Title: CFAP298, Cilia- and flagella-associated protein 298 in Homo sapiens (entries 1 to 193 of 386)

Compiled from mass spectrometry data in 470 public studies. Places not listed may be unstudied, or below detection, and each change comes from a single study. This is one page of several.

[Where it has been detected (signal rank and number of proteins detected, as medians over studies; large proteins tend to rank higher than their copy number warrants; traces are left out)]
CD4+ CAR-T cells | no. 520 of 5100 (1 study)
Merkel cell carcinoma xenograft tumor (Homo sapiens with Mus musculus) | no. 1800 of 11000 (1 study)
GSC456 glioblastoma stem cells | no. 1600 of 7000 (1 study)
prostate cancer cells | no. 2000 of 9600 (1 study)
bronchoalveolar lavage fluid | no. 910 of 1800 (1 study)
cultured breast cell line | no. 1800 of 6900 (1 study)
HL-60 cells | no. 1600 of 5600 (2 studies, 1300 to 1800)
H460 cells | no. 1700 of 6500 (1 study)
HEK293 Flp-In cells | no. 2000 of 8400 (1 study)
trophectoderm-like cells | no. 2000 of 8600 (1 study)
HT-1080 cells | no. 2000 of 8200 (3 studies, 1900 to 4000)
LS174T cells | no. 1800 of 6000 (1 study)
testis | no. 1800 of 5700 (1 study)
KM12L4a cells | no. 1700 of 5600 (1 study)
Flp-In T-REx 293 cells | no. 2200 of 8300 (1 study)
Ramos cells | no. 2000 of 6600 (3 studies, 1700 to 3400)
lymphoma cell lines | no. 2400 of 9100 (1 study)
LM2 cells | no. 2200 of 7400 (1 study)
LUHMES cells | no. 1800 of 4700 (2 studies, 1700 to 2000)
MEL202 R625G-DEG cells | no. 2400 of 7900 (1 study)
mammary epithelial and breast cancer cell lines | no. 1800 of 4300 (1 study)
SW620 cells | no. 2300 of 6800 (3 studies, 1600 to 2300)
JJN-3 cells | no. 2500 of 8400 (1 study)
HFFF-TERT fibroblasts (Homo sapiens with human cytomegalovirus) | no. 2100 of 5800 (1 study)
air-liquid interface bronchial epithelial cultures (Homo sapiens with Rhinovirus C) | no. 1200 of 1900 (1 study)
T-ALL cells | no. 2400 of 7500 (1 study)
induced pluripotent stem cells | no. 2500 of 7700 (14 studies, middle half 2100 to 2600)
HEK293T cells | no. 2100 of 5700 (33 studies, middle half 1800 to 2700)
HEK293 cells | no. 2400 of 6900 (35 studies, middle half 1800 to 2900)
ChiPS4 cells | no. 1800 of 3900 (1 study)
T47D cells | no. 2200 of 5900 (3 studies, 2200 to 4300)
KM12SM cells | no. 2300 of 6700 (1 study)
K562 cells | no. 2300 of 6200 (18 studies, middle half 2000 to 2700)
Flp-In 293 cells | no. 2500 of 7700 (1 study)
OCI-Ly1 cells | no. 2600 of 7900 (1 study)
DAOY cells | no. 2400 of 7000 (1 study)
SW480 cells | no. 2600 of 7900 (5 studies, 1600 to 3400)
K029A cells | no. 2400 of 6600 (1 study)
stem cell-derived cerebral organoids | no. 2200 of 5600 (1 study)
Kasumi-1 cells | no. 1900 of 4200 (3 studies, 1300 to 3900)
MOLT-4 cells | no. 2200 of 5600 (2 studies, 2000 to 2400)
293T cells (Homo sapiens with Severe acute respiratory syndrome coronavirus 2) | no. 2600 of 7600 (1 study)
293T cells | no. 2600 of 7600 (1 study)
KBM-7 cells | no. 2600 of 7500 (1 study)
SNU-C5 cells (Homo sapiens with Escherichia coli) | no. 2900 of 9100 (1 study)
KM12C cells | no. 2500 of 6800 (1 study)
HT-29 cells | no. 2600 of 7500 (5 studies, 2100 to 4800)
RPMI-8226 cells | no. 2400 of 6200 (2 studies, 1800 to 3000)
neuroblastoma cells | no. 1600 of 2700 (2 studies, 930 to 2300)
A549-ACE2 cells | no. 2400 of 5700 (2 studies, 2300 to 2400)
LNCaP AI cells | no. 2600 of 6700 (1 study)
T-REx-293 cells | no. 2600 of 7100 (2 studies, 1600 to 3700)
MDA-MB-468 cells | no. 3000 of 8800 (2 studies, 2100 to 3900)
nasal epithelium ALI culture | no. 2100 of 4300 (1 study)
OCI-AML3 cells | no. 2000 of 4100 (1 study)
MCF7 and T47D cells | no. 2800 of 7400 (1 study)
QBI-293 cells | no. 2700 of 7000 (1 study)
Ewing sarcoma xenograft tumors (Homo sapiens with Mus musculus) | no. 2400 of 5600 (1 study)
NCI-H1568 cells | no. 2700 of 7200 (1 study)
OCI cells | no. 1700 of 2900 (1 study)
SNU-C5 cells | no. 2900 of 8000 (1 study)
MM.1S cells | no. 2400 of 5400 (7 studies, 1500 to 2900)
MD55A3 cells | no. 2900 of 7700 (1 study)
NT2-D1 cells | no. 2300 of 4800 (1 study)
glioblastoma cells | no. 2800 of 7200 (3 studies, 2100 to 4000)
HAP1 cells | no. 2800 of 7100 (9 studies, middle half 1700 to 3500)
Hs 578T cells | no. 2400 of 5500 (1 study)
iPSC-derived neurons | no. 3000 of 8100 (3 studies, 1600 to 4800)
A549-ACE2 cells (Homo sapiens with Severe acute respiratory syndrome coronavirus 2) | no. 2500 of 5700 (2 studies, 2400 to 2600)
DLD-1 cells | no. 3100 of 8900 (3 studies, 2600 to 4700)
AML cells | no. 2700 of 6600 (1 study)
embryoid bodies | no. 2900 of 7200 (1 study)
THP-1 cells | no. 2600 of 6100 (6 studies, 1400 to 3900)
bronchial epithelial cells | no. 2100 of 3700 (1 study)
prostate tumor orthograft (Homo sapiens with Mus musculus) | no. 1900 of 3100 (1 study)
U937 cells | no. 2600 of 5800 (5 studies, 1800 to 3600)
VCaP cells | no. 3000 of 7100 (1 study)
nasal epithelium ALI culture (Homo sapiens with Severe acute respiratory syndrome coronavirus 2) | no. 2300 of 4300 (1 study)
H1299 cells | no. 3100 of 7500 (2 studies, 2100 to 4100)
OV81.2 cells | no. 3000 of 7200 (1 study)
embryonic stem cells | no. 3200 of 8100 (4 studies, 2700 to 4300)
SH-SY5Y cells | no. 3100 of 7500 (11 studies, middle half 2900 to 4000)
tumor pericytes | no. 2700 of 5600 (1 study)
22Rv1 cells | no. 2800 of 6000 (5 studies, 1400 to 4100)
OVCAR-8 cells | no. 2800 of 6300 (2 studies, 1600 to 4100)
skin tumor | no. 2900 of 6500 (1 study)
LP-1 cells | no. 3300 of 8100 (1 study)
cancer cell lines | no. 3100 of 6900 (2 studies, 2600 to 3500)
NBL-S cells | no. 2300 of 3900 (1 study)
U1 cells (Homo sapiens with Human immunodeficiency virus 1) | no. 3000 of 6400 (1 study)
COR-L24 cells | no. 3400 of 8500 (1 study)
BE(2)-C cells | no. 3200 of 7400 (1 study)
A-498 cells | no. 3200 of 7400 (1 study)
GP2d cells | no. 2900 of 6200 (1 study)
PSN1 cells | no. 3500 of 8900 (1 study)
HD-MB03 cells | no. 2500 of 4300 (2 studies, 1800 to 3100)
NCI-H929 cells | no. 3500 of 8500 (1 study)
colorectal cancer organoids | no. 3000 of 6200 (1 study)
HLE-B3 cells | no. 2600 of 4600 (1 study)
RC-K8 cells | no. 3300 of 7800 (1 study)
OPM-2 cells | no. 3400 of 8100 (1 study)
TEX cells | no. 3100 of 6800 (1 study)
honeycomb cyst airway | no. 2300 of 3500 (1 study)
A1847 cells | no. 2500 of 4400 (1 study)
RKO cells | no. 3100 of 6500 (6 studies, 2100 to 3700)
MCF-7 cells | no. 3300 of 7400 (11 studies, middle half 3000 to 4000)
PANC-1 cells | no. 3300 of 7200 (4 studies, 2500 to 3900)
A431 cells | no. 3400 of 7900 (3 studies, 2800 to 5100)
naive pluripotent stem cells | no. 2600 of 4300 (1 study)
EBC-1 cells | no. 3300 of 7100 (1 study)
BT-549 cells | no. 3300 of 7000 (3 studies, 2300 to 4600)
hematopoietic stem cells | no. 2300 of 3500 (1 study)
HepG2 cells | no. 3600 of 8200 (9 studies, middle half 3100 to 4900)
Huh7 cells (Homo sapiens with Severe acute respiratory syndrome coronavirus 2) | no. 3500 of 7600 (1 study)
foreskin fibroblasts | no. 3400 of 7200 (1 study)
iPSC-derived astrocytes | no. 3300 of 6900 (2 studies, 2600 to 4100)
pericytes (Homo sapiens with Human immunodeficiency virus 1 with Severe acute respiratory syndrome coronavirus 2) | no. 3200 of 6500 (1 study)
cervical squamous cell carcinoma cells | no. 3200 of 6300 (1 study)
colorectal tumor | no. 4000 of 10000 (1 study)
OECM-1 cells | no. 3300 of 6700 (1 study)
NCI-H292 cells | no. 3100 of 6000 (1 study)
MIA PaCa-2 cells | no. 3200 of 6100 (7 studies, 2100 to 4400)
medulloblastoma | no. 3500 of 7200 (1 study)
colon organoids | no. 3500 of 7500 (1 study)
double-positive cells | no. 3100 of 5800 (1 study)
Jurkat cells | no. 3300 of 6500 (14 studies, middle half 2300 to 3600)
Huh7 cells | no. 3600 of 7600 (7 studies, 1900 to 6100)
iPSC-derived neuronal cells | no. 3600 of 7600 (1 study)
KYSE-270 cells | no. 3700 of 8300 (1 study)
451Lu cells | no. 2600 of 4000 (1 study)
A2780 cells | no. 3600 of 7600 (2 studies, 3300 to 4000)
prostate cancer organoids | no. 3500 of 7100 (1 study)
iPS cells | no. 3500 of 7100 (2 studies, 2600 to 4500)
SK-N-BE(2) cells | no. 3400 of 6800 (2 studies, 3400 to 3500)
LNCaP cells | no. 3400 of 6600 (3 studies, 1900 to 5000)
pericytes (Homo sapiens with Severe acute respiratory syndrome coronavirus 2) | no. 3400 of 6500 (1 study)
SUM159PT cells | no. 3500 of 6800 (2 studies, 2500 to 4500)
HCT116 cells | no. 3300 of 6100 (22 studies, middle half 2900 to 3800)
HMC3 cells | no. 3800 of 8200 (1 study)
T cells | no. 2800 of 4200 (2 studies, 2700 to 2800)
ovarian clear cell carcinoma cells | no. 3300 of 6100 (1 study)
A549 cells (Homo sapiens with Simian adenovirus Y25 with Severe acute respiratory syndrome coronavirus 2) | no. 3400 of 6400 (1 study)
Huh7 cells (Homo sapiens with SARS coronavirus) | no. 3400 of 6500 (1 study)
A549 cells | no. 3700 of 7300 (16 studies, middle half 3200 to 4400)
A375 cells | no. 3500 of 6500 (8 studies, middle half 2800 to 3800)
iPSC-derived cardiomyocyte differentiation culture | no. 2900 of 4400 (1 study)
MDA-MB-231 cells | no. 3500 of 6400 (11 studies, middle half 3100 to 4100)
MOLM-13 cells | no. 3800 of 7600 (2 studies, 3700 to 3900)
colon cancer cells | no. 3400 of 6100 (1 study)
melanoma cells | no. 3800 of 7400 (1 study)
keratinocytes | no. 2900 of 4200 (2 studies, 2800 to 2900)
N/TERT keratinocytes | no. 3000 of 4700 (1 study)
cultured cancer cells | no. 4000 of 8300 (1 study)
HEL92.1.7 cells | no. 3400 of 5800 (1 study)
pericytes | no. 3600 of 6500 (1 study)
UM-UC-3 cells | no. 3200 of 5200 (1 study)
UT-7 cells | no. 3400 of 5900 (1 study)
SCaBER cells | no. 3300 of 5400 (1 study)
SW1990 cells | no. 3700 of 7000 (1 study)
WM239A cells | no. 3800 of 7200 (1 study)
NCI-H2030 cells | no. 3400 of 5600 (2 studies)
pancreatic stellate cells | no. 2900 of 4200 (1 study)
HaCaT cells | no. 4100 of 8400 (3 studies, 3600 to 4300)
OCI-AML2 cells | no. 3000 of 4400 (1 study)
KG-1 cells | no. 3500 of 6000 (1 study)
HMy2.C1R cells | no. 4000 of 7700 (1 study)
KMS-34 cells | no. 3100 of 4700 (1 study)
U2OS cells | no. 4000 of 7800 (6 studies, 2800 to 6000)
urothelial cells (Homo sapiens with BK polyomavirus) | no. 4000 of 7500 (1 study)
endothelial colony forming cells | no. 4200 of 8300 (1 study)
GAMG cells | no. 3800 of 7000 (2 studies, 3600 to 4100)
neural progenitor cells | no. 3900 of 7300 (3 studies, 3200 to 5100)
mammary xenograft tumor (Homo sapiens with Mus musculus) | no. 4100 of 8100 (1 study)
retinal pigment epithelium | no. 3900 of 7100 (1 study)
neurons | no. 3500 of 5800 (1 study)
iPSC-derived endothelial cells | no. 3800 of 6700 (1 study)
MV4-11 cells | no. 3800 of 6700 (5 studies, 2000 to 4900)
BT-474 cells | no. 3600 of 6100 (3 studies, 2700 to 4300)
HBEC3-KT cells | no. 3200 of 4600 (1 study)
PC-3 cells | no. 3900 of 7200 (6 studies, 1900 to 4400)
MEG-01 cells | no. 4000 of 7400 (1 study)
luminal progenitor cells | no. 3600 of 5800 (1 study)
NIH:OVCAR-3 cells | no. 3300 of 4900 (1 study)
mobilized peripheral blood CD34+ cells | no. 4300 of 8300 (1 study)
HUVEC | no. 3800 of 6500 (3 studies, 3400 to 4500)
urothelial cells | no. 4100 of 7500 (1 study)
SK-MEL-147 cells | no. 4200 of 8000 (1 study)
ERα-CALUX cells | no. 3300 of 4700 (1 study)
A549 cells (Homo sapiens with Influenza A virus) | no. 4100 of 7300 (2 studies, 3400 to 4700)
CD8+ CAR-T cells | no. 3800 of 6400 (1 study)
BT-20 cells | no. 4300 of 8100 (1 study)
A549-hACE2 cells | no. 3900 of 6700 (1 study)
A549-hACE2 cells (Homo sapiens with Severe acute respiratory syndrome coronavirus 2) | no. 3900 of 6700 (1 study)